**HTH-type transcriptional repressor CutR (cutR), Bacillus subtilis [P94433]**

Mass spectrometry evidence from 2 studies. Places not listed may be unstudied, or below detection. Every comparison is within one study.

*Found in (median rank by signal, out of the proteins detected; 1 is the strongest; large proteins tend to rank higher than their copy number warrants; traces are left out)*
  cultured cells  no. 1200 of 2200 (1 study)

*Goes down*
  Bacillus subtilis cultures grown in LB medium at 37 °C; 60 min at 54 °C vs before heat shock, wild type: 3.4× (n=3)
  pellicle biofilm of Bacillus subtilis NCIB 3610; 20 h vs 8 h of biofilm growth: quantified only in 8 h (n=3)